## rpl7a 60S ribosomal protein L7a in Xenopus tropicalis

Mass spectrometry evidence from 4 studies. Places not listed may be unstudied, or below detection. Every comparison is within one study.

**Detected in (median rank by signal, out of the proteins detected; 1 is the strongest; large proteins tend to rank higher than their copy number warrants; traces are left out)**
• embryo  #140 of 1900 (1 study)
• toe tip with claw  #280 of 2100 (1 study)
• back skin  #290 of 2100 (1 study)
• toe tip  #360 of 2300 (1 study)

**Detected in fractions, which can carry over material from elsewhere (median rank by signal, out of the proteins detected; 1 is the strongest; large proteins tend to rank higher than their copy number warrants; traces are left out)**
• skin, stratum corneum  #200 of 1200 (1 study)

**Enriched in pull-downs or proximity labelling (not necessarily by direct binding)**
• HA-E2f1 pull-down vs control pull-down [anti-HA immunoprecipitates from stage 8 Xenopus tropicalis embryos]: 2.4-fold (n=2)